## PC 40:3

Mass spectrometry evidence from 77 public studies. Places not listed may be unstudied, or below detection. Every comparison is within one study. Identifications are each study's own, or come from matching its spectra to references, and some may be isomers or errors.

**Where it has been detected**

* liver (Mus musculus) [12 studies]
* blood plasma (Homo sapiens) [10 studies]
* blood serum (Homo sapiens) [7 studies]
* blood serum (Mus musculus) [4 studies]
* blood plasma (Mus musculus) [4 studies]
* brain (Mus musculus) [3 studies]
* kidney (Mus musculus) [3 studies]
* sciatic nerve (Mus musculus) [3 studies]
* cerebral cortex (Mus musculus) [3 studies]
* blood plasma (Rattus norvegicus) [3 studies]
* Huh-7 Lok cells (Homo sapiens) [2 studies]
* MIA PaCa-2 cells (Homo sapiens) [2 studies]
* skeletal muscle (Mus musculus) [2 studies]
* basal ganglia (Mus musculus) [2 studies]
* cerebellum (Mus musculus) [2 studies]
* hippocampus (Mus musculus) [2 studies]
* hypothalamus (Mus musculus) [2 studies]
* medulla (Mus musculus) [2 studies]
* midbrain (Mus musculus) [2 studies]
* olfactory bulb (Mus musculus) [2 studies]
* pons (Mus musculus) [2 studies]
* thalamus (Mus musculus) [2 studies]
* lung (Mus musculus) [2 studies]
* blood serum (Rattus norvegicus) [2 studies]
* aerial parts (Arabidopsis thaliana) [1 study]
* leaf (Arabidopsis thaliana) [1 study]
* root (Arabidopsis thaliana) [1 study]
* blood serum (Bos taurus) [1 study]
* skeletal muscle (Danio rerio) [1 study]
* HEK293 cells (Homo sapiens) [1 study]
* MDA-MB-468 cells (Homo sapiens) [1 study]
* SKOV3IP1 cells (Homo sapiens) [1 study]
* Huh7 cells (Homo sapiens) [1 study]
* GSC 8-11 cells (Homo sapiens) [1 study]
* BT-549 cells (Homo sapiens) [1 study]
* melanoma xenograft tumor (Homo sapiens with Mus musculus) [1 study]
* esophagus (Homo sapiens) [1 study]
* 22Rv1 cells (Homo sapiens) [1 study]
* induced pluripotent stem cells (Homo sapiens) [1 study]
* pluripotent stem cells (Homo sapiens) [1 study]
* definitive endoderm (Homo sapiens) [1 study]
* anterior foregut endoderm (Homo sapiens) [1 study]
* lung progenitor cells (Homo sapiens) [1 study]
* hepatocytes (Homo sapiens) [1 study]
* brain organoids (Homo sapiens) [1 study]
* HepG2 cells (Homo sapiens) [1 study]
* prostate cell lines (Homo sapiens) [1 study]
* HEK293T cells (Homo sapiens) [1 study]
* A375 cells (Homo sapiens) [1 study]
* feces (Homo sapiens) [1 study]
* PANC-1 cells (Homo sapiens) [1 study]
* frontal cortex (Homo sapiens) [1 study]
* blood (Homo sapiens) [1 study]
* foreskin fibroblasts (Homo sapiens with human cytomegalovirus) [1 study]
* foreskin fibroblasts (Homo sapiens) [1 study]
* foreskin fibroblasts (Homo sapiens with Human betaherpesvirus 5) [1 study]
* umbilical vein endothelial cells (Homo sapiens) [1 study]
* ARPE-19 cells (Homo sapiens) [1 study]
* MRC-5 cells (Homo sapiens) [1 study]
* MRC-9 cells (Homo sapiens) [1 study]
* foreskin fibroblasts (Human betaherpesvirus 5) [1 study]
* umbilical vein endothelial cells (Human betaherpesvirus 5) [1 study]
* ARPE-19 cells (Human betaherpesvirus 5) [1 study]
* MRC-5 cells (Human betaherpesvirus 5) [1 study]
* MRC-9 cells (Human betaherpesvirus 5) [1 study]
* leaf (Lactuca sativa) [1 study]
* adrenal gland (Mus musculus) [1 study]
* brown adipose tissue (Mus musculus) [1 study]
* ear skin (Mus musculus) [1 study]
* eye (Mus musculus) [1 study]
* testis (Mus musculus) [1 study]
* retina (Mus musculus) [1 study]
* dorsal root ganglion (Mus musculus) [1 study]
* epididymal adipose tissue (Mus musculus) [1 study]
* CH12 cells (Mus musculus) [1 study]
* C2C12 cells (Mus musculus) [1 study]
* lung (Mus musculus with Mycobacterium tuberculosis) [1 study]
* spinal cord (Mus musculus) [1 study]
* heart (Mus musculus) [1 study]
* mPDAC1 cells (Mus musculus) [1 study]
* pancreatic cancer cells (Mus musculus) [1 study]
* leaf (Ocimum basilicum) [1 study]
* blood serum (Oncorhynchus mykiss) [1 study]
* aerial parts (Oryza sativa) [1 study]
* supraspinatus muscle (Rattus norvegicus) [1 study]
* distal colon (Rattus norvegicus) [1 study]
* colon (Rattus norvegicus) [1 study]
* intestinal neoplasm (Rattus norvegicus) [1 study]
* liver (Rattus norvegicus) [1 study]
* aerial parts (Solanum melongena) [1 study]

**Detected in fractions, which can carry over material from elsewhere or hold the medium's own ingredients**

* endometrial mesenchymal stem cells, culture medium (Homo sapiens) [1 study]
* frontal cortex, extracellular vesicles (Homo sapiens) [1 study]
* skeletal muscle, mitochondria (Mus musculus) [1 study]

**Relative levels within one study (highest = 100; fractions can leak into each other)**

* Mus musculus: medulla 100, pons 85, thalamus 59, cerebellum 54, down to hippocampus 27

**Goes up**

* Fads2 knockout vs wild type — brain of 8-10 week old male C57BL/6J mice — 2× (n=3)
* esophageal adenocarcinoma vs healthy normal esophagus — esophageal biopsy tissue from patients — 1.6× (n=10)

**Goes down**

* db/db diabetic vs db/m control — blood plasma of mice — 2.9× (n=5)
* long-chain triglyceride ketogenic diet vs control diet — plasma of mice bearing WM3000 human melanoma xenografts — 1.6× (n=12)
* high-fat diet vs chow diet, both with plain water — serum of adult male C57BL/6 mice — 2.9× (n=11)
* Fads2 knockout vs wild type — liver of 8-10 week old male C57BL/6J mice — 18× (n=3)
* alpha-eleostearic acid (50 uM, 24 h) vs vehicle, in TIFM — mouse pancreatic ductal adenocarcinoma mPDAC1 cells cultured in tumor interstitial fluid medium (TIFM) — 1.8× (n=3)
* alpha-eleostearic acid (50 uM, 24 h) vs vehicle, in TIFM plus arginine — mouse pancreatic ductal adenocarcinoma mPDAC1 cells cultured in TIFM supplemented with arginine (1.149 mM) — 1.6× (n=3)
* Cre-positive (Myrf loss) vs Cre-negative, 12 weeks after tamoxifen — spinal cord of Plp1-iCKO-Myrf mice — 1.9× (n=5)
* Cre-positive (Myrf loss) vs Cre-negative, 18 weeks after tamoxifen — spinal cord of Plp1-iCKO-Myrf mice — 2.7× (n=8)